# Arabidopsis thaliana 2ODDC23.2 (Homoarginine-6-hydroxylase 2-ODD-C23.2)

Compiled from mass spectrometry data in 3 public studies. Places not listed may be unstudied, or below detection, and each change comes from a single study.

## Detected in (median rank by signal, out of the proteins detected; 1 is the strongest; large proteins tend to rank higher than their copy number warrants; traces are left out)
whole plant: #2200 of 3700 (1 study)

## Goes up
shoots of Arabidopsis thaliana seedlings | 48 h phosphate resupply vs continued phosphate starvation | 2.3-fold (n=4)
Arabidopsis thaliana Col-0 plants | carbon starvation vs control with carbon | 1.8-fold (n=4)
Arabidopsis thaliana plants | carbon starvation vs control with carbon, in atg5 knockout | 2.3-fold (n=4)
Arabidopsis thaliana plants | carbon starvation vs control with carbon, in atg7 knockout | 3.6-fold (n=4)